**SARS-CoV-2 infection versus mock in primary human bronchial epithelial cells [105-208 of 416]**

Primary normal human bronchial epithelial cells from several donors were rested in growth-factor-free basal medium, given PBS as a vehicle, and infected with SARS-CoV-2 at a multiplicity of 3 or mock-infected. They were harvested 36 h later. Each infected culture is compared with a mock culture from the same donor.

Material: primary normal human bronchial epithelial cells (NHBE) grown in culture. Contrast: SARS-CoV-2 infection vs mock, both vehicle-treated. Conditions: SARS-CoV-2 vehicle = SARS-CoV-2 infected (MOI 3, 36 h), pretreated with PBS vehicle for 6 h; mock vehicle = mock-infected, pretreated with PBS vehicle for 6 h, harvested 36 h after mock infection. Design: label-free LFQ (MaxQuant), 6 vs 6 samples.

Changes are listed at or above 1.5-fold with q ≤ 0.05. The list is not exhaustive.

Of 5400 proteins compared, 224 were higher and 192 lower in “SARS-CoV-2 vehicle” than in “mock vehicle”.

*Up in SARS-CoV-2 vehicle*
gene	fold	same direction in
RDH10	2.9×	5/6
RHOF	2.9×	6/6
IL36G	2.9×	6/6
ARHGEF10L	2.9×	6/6
ALDH1A3	2.9×	6/6
SERPINB2	2.8×	6/6
HCAR3/HCAR2	2.8×	6/6
HSD11B1	2.6×	6/6
SF3B6	2.6×	6/6
RASSF7	2.6×	6/6
ARL1	2.6×	6/6
ADIRF	2.6×	6/6
ITGB8	2.5×	6/6
MACC1	2.5×	6/6
HEPHL1	2.5×	6/6
INHBA	2.5×	6/6
QPRT	2.4×	2/2
NDRG4	2.4×	3/3
LRATD2	2.4×	6/6
DSG2	2.4×	6/6
DCUN1D3	2.3×	6/6
PLAU	2.3×	6/6
PTK2B	2.3×	6/6
NEDD8	2.3×	6/6
SEMA3A	2.3×	6/6
SCEL	2.3×	6/6
PLSCR1	2.3×	3/3
EPCAM	2.3×	5/6
KDF1	2.3×	6/6
FLNC	2.3×	6/6
CD274	2.2×	6/6
BTBD9	2.2×	3/3
GDPGP1	2.2×	3/3
ST3GAL1/ST3GAL2	2.2×	4/5
CGN	2.2×	6/6
SORBS2	2.2×	5/6
SAMD9	2.1×	6/6
PM20D2	2.1×	5/5
GDF15	2.1×	6/6
PRSS8	2.1×	6/6
SH3KBP1	2.1×	6/6
TAGLN	2.1×	6/6
QSOX1	2.1×	6/6
GABARAPL2	2.1×	6/6
ANTXR2	2.1×	5/6
TNFAIP2	2.1×	6/6
FAM3C	2.1×	6/6
ARK2N	2.1×	6/6
FUT3/FUT5/FUT6	2.1×	5/5
MYADM	2×	6/6
ENC1	2×	5/6
WWC1	2×	6/6

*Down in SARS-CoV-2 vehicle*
gene name	fold	same direction in
HIF1AN	2.5×	6/6
SLC26A6	2.5×	3/3
TP63	2.4×	6/6
FLRT3	2.4×	4/4
PTPRF	2.3×	6/6
TNS4	2.3×	6/6
PDCD4	2.3×	6/6
CLCA2	2.3×	6/6
NOTCH1	2.2×	6/6
DST	2.2×	6/6
GPC1	2.2×	6/6
CSPG4	2.2×	6/6
SLAIN2	2.2×	6/6
ZNF330	2.2×	4/4
EOGT	2.1×	6/6
FABP5	2.1×	6/6
CES2	2.1×	6/6
CPA4	2.1×	6/6
SLC39A14	2.1×	3/3
UBE2F	2.1×	6/6
IRS1	2.1×	6/6
JAG1	2.1×	4/5
UPK3BL2/UPK3BL1	2×	5/6
SLC1A4	2×	6/6
PMVK	2×	6/6
ERCC3	2×	5/5
MIX23	2×	6/6
SDC1	2×	6/6
SLC30A1	2×	6/6
ESPN	2×	6/6
SLC44A1	1.9×	6/6
NUDT4	1.9×	5/5
KRTCAP3	1.9×	3/3
PHLDB1	1.9×	5/5
PTK7	1.9×	6/6
VWA5A	1.9×	6/6
POLR2I	1.9×	5/5
CD81	1.9×	6/6
STK17A	1.9×	6/6
H1-5	1.9×	6/6
HYI	1.9×	6/6
SEMA3C	1.9×	5/6
CDC37L1	1.9×	2/2
WDR54	1.8×	3/3
FAM210A	1.8×	6/6
PALMD	1.8×	6/6
CDK4	1.8×	6/6
ATP1B3	1.8×	6/6
MTMR10	1.8×	6/6
IP6K1	1.8×	6/6
SLC2A8	1.8×	6/6
MCRIP1	1.8×	5/5